APZ42_030703 Retinal dehydrogenase 1 in Daphnia magna

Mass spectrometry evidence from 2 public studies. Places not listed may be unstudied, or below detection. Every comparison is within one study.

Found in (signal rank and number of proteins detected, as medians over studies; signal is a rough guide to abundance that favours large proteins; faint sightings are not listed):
- whole organism  #180 of 2300 (1 study)
- gut  #290 of 5000 (1 study)
- whole body  #400 of 4400 (1 study)